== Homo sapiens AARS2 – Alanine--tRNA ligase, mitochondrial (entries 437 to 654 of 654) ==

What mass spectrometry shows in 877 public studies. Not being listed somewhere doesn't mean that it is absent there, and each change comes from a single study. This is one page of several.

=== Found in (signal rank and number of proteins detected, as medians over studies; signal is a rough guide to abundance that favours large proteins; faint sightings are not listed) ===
SW480 and SW620 cells [#2400 of 3700 (1 study)]
ovarian tumor [#3500 of 7300 (3 studies, 2200 to 3600)]
UM-UC-3 cells [#2600 of 4100 (2 studies, 2200 to 3000)]
SK-N-SH cells (Homo sapiens with Severe acute respiratory syndrome coronavirus 2) [#2800 of 4600 (1 study)]
SW1990 cells [#3400 of 7000 (1 study)]
giant cell tumor of bone cells [#3400 of 7000 (1 study)]
pancreatic tumor [#3700 of 8200 (2 studies, 2900 to 4500)]
foreskin fibroblasts [#3500 of 7200 (1 study)]
A549 cells [#3500 of 7200 (19 studies, middle half 3100 to 4000)]
right atrium [#3000 of 5200 (2 studies, 2700 to 3200)]
transplanted colon organoids [#2800 of 4700 (1 study)]
OCI-AML3 cells [#2700 of 4300 (3 studies, 2200 to 3000)]
skull [#2900 of 5100 (1 study)]
HCT116 cells [#3400 of 6700 (16 studies, middle half 2900 to 3800)]
HaCaT cells (Homo sapiens with Human alphaherpesvirus 1) [#3100 of 5800 (1 study)]
low-grade serous ovarian carcinoma cell lines [#3000 of 5500 (1 study)]
neurons [#3100 of 5800 (1 study)]
dermal fibroblasts [#3300 of 6400 (3 studies, 2400 to 4100)]
Capan-2 cells [#2900 of 4900 (1 study)]
EGI-1 cells [#3200 of 5800 (1 study)]
HFFF2 cells [#3400 of 6700 (1 study)]
rectal cancer [#2600 of 4000 (1 study)]
pelvis [#3100 of 5400 (1 study)]
soleus muscle [#2500 of 3600 (1 study)]
SK-HEP-1 cells [#2500 of 3600 (1 study)]
hippocampus [#3000 of 5000 (2 studies, 2600 to 3300)]
microglia [#3600 of 7200 (1 study)]
ovarian clear cell carcinoma cells [#3300 of 6100 (1 study)]
iPSC-derived retinal pigment epithelium [#3600 of 7600 (1 study)]
pelvis bone marrow [#3100 of 5500 (1 study)]
pluripotent stem cells [#3100 of 5600 (1 study)]
iPSC-derived endothelial cells [#3400 of 6700 (1 study)]
endometrium [#2600 of 4000 (1 study)]
VL-17A cells [#3300 of 6100 (1 study)]
A673 cells [#3200 of 5900 (2 studies, 2900 to 3600)]
LOUCY cells [#2500 of 3600 (1 study)]
entorhinal cortex [#2900 of 4800 (1 study)]
colon mucosa [#2700 of 4200 (3 studies, 2000 to 3200)]
OV231 cells [#3600 of 7200 (1 study)]
RPE1 cells [#3000 of 5100 (2 studies, 2900 to 3100)]
liver sinusoidal endothelial cells [#3500 of 6800 (1 study)]
brain endothelial cells [#3900 of 8500 (1 study)]
endothelial colony forming cells [#3900 of 8300 (1 study)]
myocardium [#3300 of 6000 (1 study)]
aortic endothelial cells [#4000 of 8600 (1 study)]
temporal cortex [#3000 of 4800 (2 studies, 2600 to 3400)]
left atrium [#3100 of 5300 (1 study)]
SUM159PT cells [#3200 of 5600 (5 studies, 1600 to 3800)]
memory T cells [#3200 of 5500 (1 study)]
exocrine pancreas [#3300 of 5800 (2 studies, 3200 to 3300)]
pancreatic stroma [#3100 of 5300 (1 study)]
dentate gyrus [#3000 of 4900 (1 study)]
NBL-S cells [#2700 of 3900 (1 study)]
blood platelets [#2800 of 4100 (1 study)]
bone marrow mesenchymal stromal cells [#3300 of 5800 (1 study)]
T2 cells [#3000 of 4700 (1 study)]
NCI-H660 cells [#4200 of 9500 (1 study)]
A549 cells (Homo sapiens with Simian adenovirus Y25 with Severe acute respiratory syndrome coronavirus 2) [#3500 of 6400 (1 study)]
HFFF-TERT fibroblasts (Homo sapiens with Vaccinia virus) [#3600 of 6900 (2 studies, 3500 to 3800)]
hTERT RPE-1 cells [#3800 of 7800 (2 studies, 3200 to 4500)]
blood outgrowth endothelial cells [#4000 of 8300 (1 study)]
OKF6/TERT1 cells [#2800 of 4100 (1 study)]
liver endothelial cells [#4000 of 8400 (1 study)]
vertebra [#3300 of 5700 (1 study)]
HFFF-TERT fibroblasts [#3600 of 6900 (2 studies, 3500 to 3800)]
Flp-In 293 cells [#3900 of 7700 (1 study)]
white matter [#3700 of 6900 (1 study)]
ES-2 cells [#3100 of 4800 (1 study)]
breast [#3600 of 6600 (2 studies, 2800 to 4400)]
pleura [#3300 of 5500 (1 study)]
NCI-H1975 cells [#4000 of 7900 (1 study)]
LNCaP cells [#3600 of 6100 (6 studies, 1100 to 4200)]
mammary epithelial and breast cancer cell lines [#3000 of 4300 (1 study)]
telencephalic organoids [#3500 of 5900 (1 study)]
BJ-5ta cells [#3700 of 6400 (1 study)]
SNU-C5 cells (Homo sapiens with Escherichia coli) [#4500 of 9100 (1 study)]
iPSC-derived midbrain dopaminergic neurons [#3800 of 6800 (2 studies, 3800 to 3900)]
SNU-C5 cells [#4200 of 8000 (1 study)]
fibroblasts (Homo sapiens with human cytomegalovirus) [#3800 of 6600 (1 study)]
NCI-H292 cells [#3700 of 6000 (1 study)]
kidney endothelial cells [#4400 of 8500 (1 study)]
lung endothelial cells [#4400 of 8500 (1 study)]
stem cell-derived islets [#3300 of 4700 (1 study)]
anterior lens capsule [#3500 of 5500 (1 study)]
SK-MEL-239 cells [#3300 of 4700 (1 study)]
cerebral cortex [#3600 of 5600 (1 study)]
A549 cells (Homo sapiens with Influenza B virus) [#3500 of 5300 (1 study)]
cultured breast cell line [#4100 of 6900 (1 study)]
gingival fibroblasts (Homo sapiens with Human alphaherpesvirus 1) [#3500 of 5200 (1 study)]
synovial membrane [#4100 of 7000 (1 study)]
BLM cells [#4300 of 7700 (1 study)]
cardiac endothelial cells [#4600 of 8400 (1 study)]
aortic smooth muscle cells [#3700 of 5300 (1 study)]
testis [#3900 of 5700 (1 study)]
MRC-5 cells [#4000 of 5900 (1 study)]
MRC-5 cells (Homo sapiens with Simian adenovirus Y25 with Severe acute respiratory syndrome coronavirus 2) [#4000 of 5900 (1 study)]
OV81.2 cells [#4500 of 7200 (1 study)]
iPSC-derived midbrain progenitor cells [#4500 of 6700 (1 study)]
LM2 cells [#5100 of 7400 (1 study)]
articular chondrocytes [#5000 of 7200 (1 study)]

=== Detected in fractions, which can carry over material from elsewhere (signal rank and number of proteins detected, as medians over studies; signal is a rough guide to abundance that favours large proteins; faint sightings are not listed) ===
SH-SY5Y cells, mitochondria [#75 of 3000 (1 study)]
U2OS cells, mitochondria [#130 of 2100 (1 study)]
HepG2 cells, mitochondria [#200 of 1700 (1 study)]
K562 cells, mitochondria [#300 of 3100 (1 study)]
HEK293 cells, mitochondria [#290 of 2900 (7 studies, 120 to 1100)]
metastatic melanoma tissue, extracellular vesicles [#480 of 6000 (1 study)]
HEK293T cells, mitochondria [#440 of 2800 (3 studies, 410 to 700)]
K562 cells, mitochondria soluble fraction [#520 of 2200 (1 study)]
LAPC-4 cells, extracellular vesicles [#950 of 5600 (1 study)]
MOLM-13 cells, mitochondria [#600 of 2100 (1 study)]
HEK293 cells, soluble fraction [#950 of 4300 (1 study)]
IMR-90 cells, insoluble fraction [#1200 of 7300 (1 study)]
HEK293 cells, nucleoplasm [#850 of 3400 (1 study)]
HEK293F cells, microsomes [#920 of 3500 (1 study)]
angular gyrus, sarkosyl-insoluble fraction [#1400 of 7500 (1 study)]
PC-3 cells, membranes [#1100 of 4600 (1 study)]
Huh7 cells, cytoplasm [#1300 of 5700 (1 study)]
MDA-MB-231 cells, membranes [#1200 of 4300 (1 study)]
K562 cells, NP-40-soluble fraction [#1400 of 5400 (1 study)]
glioblastoma cells, mitochondria-associated membranes [#1800 of 7500 (1 study)]
HEK293F cells, cytoplasm [#1700 of 5700 (1 study)]

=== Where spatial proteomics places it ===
mitochondrion [U2OS cells, NCI-H1975 cells, NCI-H2009 cells, Flp-In 293 cells, MRC-5 cells, fibroblasts, HFFF2 cells, liver, HEK293 cells, SGBS adipocytes, THP-1 cells, iNeurons, iPSC-CMs, CFBE41o- cells, A549 cells]

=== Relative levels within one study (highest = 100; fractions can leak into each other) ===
HCC1569 cells 100, HCC1187 cells 66, HCC1937 cells 66, LCC2 cells 65, down to MCF7 cells 54
HL-60 cells 100, THP-1 cells 91, MOLM-13 cells 78, EOL-1 cells 69, down to NB4 cells 32
SK-MEL-1 cells 100, SH-4 cells 90, SK-MEL-3 cells 51, G-361 cells 51, down to RPMI-7951 cells 34
ALL-PO cells 100, NALM-6 cells 75, COG-LL-355h cells 75, TMD5 cells 69, down to MOLT-17 cells 46
HEK293T cells 100, U2OS cells 70, RPE1 cells 53, HCT116 cells 37
HepG2 cells 100, Hep3B cells 86, SNU-182 cells 75, HLF cells 67, down to HuH-6 cells 37
K562 cells 100, A431 cells 84, SK-MEL-2 cells 81, Jurkat cells 70, down to BLM cells 29
Panc 10.05 cells 100, MIA PaCa-2 cells 93, HPAC cells 80, AsPC-1 cells 66, down to SW1990 cells 53
HepG2 cells 100, Hep3B cells 87, SNU-182 cells 75, HLF cells 67, down to Huh-6 cells 37
KURAMOCHI cells 100, CaOV3 cells 80, OVSAHO cells 74, SK-OV-3 cells 65, down to NIH:OVCAR-3 cells 31
fractions of neural stem cells: cytosol 100, whole 92, nucleus 28
K562 cells 100, MOLM-16 cells 77, NOMO-1 cells 42
fractions of HEK293T cells: whole 100, REEP5-positive ER membrane vesicles 69, microsomes 36
fractions of HEK293T cells: whole 100, SEC61b-positive ER membrane vesicles 72, microsomes 29
fractions of MDA-MB-231 cells: motile vesicles 100, blebbisomes 43, large extracellular vesicles 14, small extracellular vesicles 6

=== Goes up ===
96 h after BCR stimulation vs before stimulation, in primary chronic lymphocytic leukemia B cells from peripheral blood of patients, cultured ex vivo: 1.7x (n=6)
cortical organoids (BrainPhys medium) vs undifferentiated iPSCs, in 10-week cortical organoids differentiated from human induced pluripotent stem cells vs human induced pluripotent stem cells (UCLiOO017-A-1 line): 1.8x (n=3)
60 days of differentiation vs undifferentiated stem cells, in human neocortex-derived neuroepithelial stem cell cultures: 1.9x (n=3)
90 days of differentiation vs undifferentiated stem cells, in human neocortex-derived neuroepithelial stem cell cultures: 2.2x (n=3)
120 days of differentiation vs undifferentiated stem cells, in human neocortex-derived neuroepithelial stem cell cultures: 1.6x (n=2)
rosiglitazone vs solvent control, in adipocytes differentiated in culture from stromal vascular fraction cells of human subcutaneous adipose tissue: 1.9x (n=7)
auxin-induced UPF1 depletion (15 h) vs DMSO, in human HCT116 cells with auxin-inducible degron-tagged UPF1: 1.6x (n=5)
auxin-induced UPF1 depletion (18 h) vs DMSO, in human HCT116 cells with auxin-inducible degron-tagged UPF1: 1.8x (n=5)
auxin-induced UPF1 depletion (24 h) vs DMSO, in human HCT116 cells with auxin-inducible degron-tagged UPF1: 1.8x (n=4)
PNPLA3-I148M vs wild-type PNPLA3, in human Hep3B hepatoma cells with endogenous PNPLA3 (HiBiT-tagged): 1.3x (n=8)
PNPLA3-I148M vs wild-type PNPLA3, both treated with oleic acid for 16 h, in human Hep3B hepatoma cells with endogenous PNPLA3 (HiBiT-tagged): 1.3x (n=8)
HCMV infection (72 h) vs mock, in wild-type cells, in human HFF-1 foreskin fibroblasts: 1.5x (n=4)
Torin2 (24 h) vs DMSO, in human HMC3 microglial cells: 1.6x (n=3)
PSTK knockout vs wild type, in human HT-1080 cells: 2.3x (n=5)
day 4 vs day 0 of neuronal differentiation, in H9 human embryonic stem cells differentiating into induced neurons by NGN2 induction: 1.4x (n=2)
day 6 vs day 0 of neuronal differentiation, in H9 human embryonic stem cells differentiating into induced neurons by NGN2 induction: 1.5x (n=2)
day 60 vs day 5 of maturation, wild type, in human iPSC-derived cardiomyocytes: 2.3x (n=3)
day 60 vs day 5 of maturation, cTnC D65A mutant, in human iPSC-derived cardiomyocytes: 2.5x (n=3)
day 7 of neuronal differentiation vs undifferentiated iPSCs, in human KOLF2.1J iPSCs differentiated into neurons in culture: 1.5x (n=5)
day 5 vs day 0 of doxycycline-induced NGN3 differentiation, in human NGN3-inducible iPSC-derived neurons (NGN3m line) differentiated in culture: 1.7x (n=3)
day 13 of differentiation vs day 0 iPSCs, in human Ff-I01 iPSCs differentiated into hepatocyte-like cells in 2D culture: 1.5x (n=3)
day 17 of differentiation vs day 0 iPSCs, in human Ff-I01 iPSCs differentiated into hepatocyte-like cells in 2D culture: 2.4x (n=2)
hepatocellular carcinoma tumor vs adjacent non-tumor tissue, in liver tissue from patients with hepatocellular carcinoma: 1.9x (n=124)
hepatocellular carcinoma tumor vs adjacent non-tumorous liver, in immune cell-depleted cell pellets (tumor, hepatocyte and stromal cells) from liver tissue of patients with hepatocellular carcinoma: 3.5x (n=29)
day 59 duct-like organoids vs day 13 pancreatic progenitors, in pancreatic cells differentiated in vitro from human embryonic stem cell line HUES8: 1.4x (n=3)
signet ring carcinoma cells vs non-cancerous epithelial cells, in laser-microdissected cells from formalin-fixed prostate tissue of a patient with signet ring cell carcinoma: 1.7x (n=3)
retinoic acid in 10% FBS for 6 days vs undifferentiated, in human SH-SY5Y neuroblastoma cells: 1.6x (n=3)
MVA infection (12 h) vs mock-infected (12 h), in PMA-differentiated human THP-1 macrophages: 1.3x (n=2)
MVA infection with cytosine arabinoside (12 h) vs mock-infected (12 h), in PMA-differentiated human THP-1 macrophages: 1.3x (n=2)
H2O2 (60 min) vs untreated, in chromatin fraction of human U2OS cells: 2.4x (n=4)

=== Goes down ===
PeS-9 (4 µM, 48 h) vs DMSO vehicle, in human 22Rv1 prostate cancer cells: 2.8x (n=3)
100 µM paraquat (24 h) vs untreated, in primary human brain microvascular endothelial cells expanded in culture: 1.7x (n=3)
BT-549 triple-negative breast cancer cells vs non-tumorigenic MCF-10A cells, in human BT-549 breast cancer cells vs human MCF-10A breast epithelial cells: 6.5x (n=9)
hESC-macrophage engraftment vs no macrophages, day 3, in engineered cardiac microtissues from human embryonic stem cell-derived cardiomyocytes and fibroblasts: 1.7x (n=7)
day 43 vs day 0 of differentiation, in human cerebral organoids derived from stem cells: 1.4x (n=4)
day 70 vs day 0 of differentiation, in human cerebral organoids derived from stem cells: 1.6x (n=4)
day 120 vs day 0 of differentiation, in human cerebral organoids derived from stem cells: 1.7x (n=4)
GC7 vs untreated, in human DU145 prostate cancer cells: 2.6x (n=3)
miR-940 overexpression vs control pre-miR transfection, in human HT-1080 fibrosarcoma cells: 2.2x (n=4)
elesclomol with CuCl2 vs vehicle (DMSO), in human HT-1080 fibrosarcoma cells: 3x (n=3)
day 7 vs day 0 of differentiation, in human imBMEP-A immortalized bone marrow erythroid progenitor cells: 1.9x (n=8)
hydrogen peroxide (2 h, lysed 24 h later) vs untreated, in proliferative early-passage human IMR90 lung fibroblasts: 1.5x (n=3)
Crohn's disease vs healthy control, in intestinal biopsies (ileum or colon) from newly diagnosed, treatment-naive patients and healthy controls: 1.6x (n=67)
chronic BRAF-inhibitor resistant vs parental, both DMSO-treated, in human K029A melanoma cells: 2.2x (n=3)
LNCaP prostate cancer cells vs benign RWPE-1 cells, both in MEM, in human LNCaP prostate cancer cells vs human RWPE-1 benign prostate epithelial cells: 1.6x (n=3)
GC7 vs untreated, in human LNCaP prostate cancer cells: 1.7x (n=3)
FGF4 (24 h) vs control, in human MCF-7 breast cancer cells: 1.5x (n=3)
PLXNB2 siRNA knockdown vs control siRNA, both as clusters, in human MDA-MB-231 breast cancer cells: 2x (n=3)
TR-57 (150 nM, 48 h) vs DMSO vehicle, in human MDA-MB-231 triple-negative breast cancer cells: 5.3x (n=11)
MDA-MB-231 triple-negative breast cancer cells vs non-tumorigenic MCF-10A cells, in human MDA-MB-231 breast cancer cells vs human MCF-10A breast epithelial cells: 5.6x (n=9)
DOT1L inhibitor plus EZH2 inhibitor vs DMSO, in human OCI-Ly18 diffuse large B cell lymphoma cells: 5.9x (n=4)
STAU1 knockdown vs control, in human RD embryonal rhabdomyosarcoma cells: 1.6x (n=3)
CTCF degradation by IAA (48 h) vs untreated, in human SEM B-cell acute lymphoblastic leukemia cells carrying an auxin-inducible degron on CTCF: 1.4x (n=3)
32 °C vs 37 °C in non-silencing control cells, in human U-2 OS osteosarcoma cells: 1.6x (n=4)
H2O2 (5 min) vs untreated, in chromatin fraction of human U2OS cells: 1.8x (n=4)

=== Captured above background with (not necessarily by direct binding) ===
3xFLAG-AMBRA1 pull-down vs 3xFLAG alone, in anti-FLAG pull-downs from human BT-12 atypical teratoid rhabdoid tumor cells: 3.5x (n=5)
3xFLAG-AMBRA1 pull-down vs 3xFLAG alone, in anti-FLAG pull-downs from human BT-16 atypical teratoid rhabdoid tumor cells: 2.7x (n=5)
MTS-APEX2 labelling pull-down vs negative control, in streptavidin pull-downs of biotin-labelled proteins from human HEK293 cells expressing mitochondrial matrix-targeted APEX2: 20x (n=3)
FLAG-TOM20 pull-down vs control pull-down, in anti-FLAG pull-downs of mitochondria from human HEK293 Flp-In T-REx cells: 3.8x (n=4)
anti-SSBP1 antibody vs control IgG, in antibody-guided proximity-labeling pull-downs from human HEK293T cells: 9.2x (n=3)
NDUFAB1-FLAG pull-down vs wild-type control pull-down, in anti-FLAG pull-downs from human HEK293T cells: 4.7x (n=3)
FAM134C homodimer pull-down vs Venus fragments alone, in anti-GFP pull-downs from human HEK293T cells transiently expressing split-Venus fragments: quantified only in FAM134C homodimer (n=3)
APEX-p62 pull-down vs APEX alone, in APEX proximity-labelling pull-downs from human HEK293T cells: 2.4x (n=5)
SunTag-tagged PFN1 C71G vs untagged PFN1 C71G, in streptavidin pull-downs from methanol-fixed human HEK293T cells expressing profilin 1 variants, labelled in trans with antibody-APEX2: 3.1x (n=3)
SunTag-tagged PFN1 M114T vs untagged PFN1 M114T, in streptavidin pull-downs from methanol-fixed human HEK293T cells expressing profilin 1 variants, labelled in trans with antibody-APEX2: 3x (n=3)

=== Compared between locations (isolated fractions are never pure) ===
membrane/organelle fraction vs cytosol, resting cells, in Homo sapiens CD4+ T cells: 4.4x higher (n=3)
HCT116 vs HCT15 cells, both with BSA vehicle, in Homo sapiens: 2.1x lower (n=6)
nuclear fraction vs cytoplasmic fraction, in Homo sapiens HEK293F cells: 7.4x lower (n=4)
microsomes vs cell lysate, in human HEK293T cells expressing cleavable epitope-tagged REEP5: 2.9x lower (n=3)
microsomes vs cell lysate, in human HEK293T cells expressing cleavable epitope-tagged SEC61b: 3.4x lower (n=3)
hepatic stellate cells vs hepatocytes, in Homo sapiens: 2.4x lower (n=3)
HepG2 cells vs PH5CH hepatocytes, in Homo sapiens: 1.8x higher (n=3)
HT-29 cells vs iPSCs, in Homo sapiens: 1.6x higher (n=3)
KURAMOCHI vs NIHOVCAR3 cells, in Homo sapiens: 3.2x higher (n=6)
liver sinusoidal endothelial cells vs hepatocytes, in Homo sapiens: 4.5x lower (n=3)
MCF-7 vs HEK293 cells, in Homo sapiens: 2.9x lower (n=3)
MoVes vs small EVs, in extracellular vesicles from human MDA-MB-231 breast cancer cells: 18x higher (n=3)
nucleus vs whole cell input, in human neural stem cells: 3.1x lower (n=4)
nucleus vs cytosol, in human neural stem cells: 3.3x lower (n=4)
PC3 vs 22RV1 cells, both vehicle controls in full medium, in Homo sapiens: 2.2x higher (n=2)
RKO cells vs iPSCs, in Homo sapiens: 1.3x higher (n=3)